## Usp2 Ubiquitin carboxyl-terminal hydrolase 2, Mus musculus

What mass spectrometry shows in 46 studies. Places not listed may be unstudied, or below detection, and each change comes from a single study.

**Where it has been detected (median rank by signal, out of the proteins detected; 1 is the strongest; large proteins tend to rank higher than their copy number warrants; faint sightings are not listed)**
oocytes — no. 1100 of 2000 (1 study)
full-grown oocytes — no. 1700 of 4200 (1 study)
kidney tubules — no. 2100 of 6100 (2 studies, 2000 to 2200)
soleus muscle — no. 2000 of 4900 (4 studies, 1300 to 2700)
late 1-cell embryo — no. 2200 of 5200 (2 studies, 2100 to 2300)
late 2-cell embryo — no. 2200 of 5200 (2 studies, 2100 to 2300)
round spermatids — no. 2600 of 7000 (1 study)
muscle — no. 1900 of 3500 (1 study)
muscle-tendon junction — no. 1900 of 3400 (1 study)
gastrocnemius muscle — no. 2100 of 4100 (3 studies, 1500 to 2500)
MII oocytes — no. 2500 of 5200 (2 studies, 2300 to 2700)
cardiomyocytes — no. 2700 of 5800 (2 studies, 2100 to 3300)
testis — no. 3400 of 8400 (1 study)
heart left ventricle — no. 2600 of 5100 (1 study)
kidney — no. 2900 of 6300 (10 studies, middle half 2800 to 3400)
mini-oocytes — no. 2900 of 6000 (1 study)
diaphragm — no. 3000 of 6100 (1 study)
skeletal muscle — no. 2400 of 3800 (4 studies, 1600 to 3800)
glomerulus — no. 3300 of 7400 (2 studies, 2700 to 4000)
heart — no. 2700 of 4500 (3 studies, 2000 to 4100)
liver — no. 5400 of 8900 (2 studies, 4300 to 6500)
kidney glomerulus — no. 5800 of 8800 (1 study)
brain — no. 6800 of 9900 (1 study)

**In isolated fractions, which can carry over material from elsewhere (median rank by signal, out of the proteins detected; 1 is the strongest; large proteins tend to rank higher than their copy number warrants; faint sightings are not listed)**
kidney, nuclear extract — no. 2100 of 7200 (1 study)

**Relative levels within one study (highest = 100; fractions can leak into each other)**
late 2-cell embryo 100, morula 97, late 1-cell embryo 93, 8-cell embryo 88, down to blastocyst 38
kidney 100, liver 23, brain 18
kidney 100, skeletal muscle 25

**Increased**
brain of C57BL/6J mice; 4 weeks vs 1 week of age: 1.8x (n=9)
oocytes isolated from mouse ovaries; postnatal day 5 vs day 2: quantified only in P5 (n=6)
oocytes isolated from mouse ovaries; postnatal day 15 vs day 10: 2x (n=6)
sorted male germ cells from mouse testis; early pachytene vs zygotene spermatocytes: 1.6x (n=3)

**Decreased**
heart tissue of mice; heterozygous Chchd10 mutant knock-in vs wild type: 1.9x (n=4)
kidney of adult mice; unilateral ureteral obstruction vs sham operation: quantified only in Sham (n=5)
oocyte-like cells (mini-oocytes) induced in culture from mouse embryonic stem cells vs fully grown oocytes collected from ovaries of mice; 4F mini-oocytes (day 21) vs in vivo fully grown oocytes: 2.5x (n=3)
oocyte-like cells (mini-oocytes) induced in culture from mouse embryonic stem cells vs fully grown oocytes collected from ovaries of mice; 8F mini-oocytes (day 21) vs in vivo fully grown oocytes: 1.9x (n=3)

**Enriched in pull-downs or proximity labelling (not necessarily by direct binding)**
biotinylated proteins captured from hippocampal CA1 pyramidal neurons of mice; PSD95 intrabody-TurboID vs control TurboID, wild-type mice, 6 months: quantified only in WT 6m PSD95 (n=4)
biotinylated proteins captured from hippocampal CA1 of mice; PSD95-TurboID in stratum oriens vs control TurboID: quantified only in Stratum oriens (n=4)
biotinylated proteins captured from hippocampal CA1 of mice; PSD95-TurboID in stratum radiatum vs control TurboID: quantified only in Stratum radiatum (n=4)

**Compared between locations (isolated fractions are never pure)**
Mus musculus; kidney vs brain: 5.4x higher (n=2)
Mus musculus nuclear extract; kidney vs liver, ZT4: 9.6x higher (n=3)
Mus musculus nuclear extract; kidney vs liver, ZT7: 14x higher (n=3)
Mus musculus nuclear extract; kidney vs liver, ZT10: 7.4x higher (n=3)

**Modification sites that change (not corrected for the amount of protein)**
S220 phosphorylation (O88623): muscle bundles of mice; compound 258 (2 h) vs vehicle (2 h): 4.1x higher (n=5)
S220 phosphorylation (O88623): muscle bundles of mice; compound 258 (30 min) vs vehicle (30 min): 4.6x higher (n=5)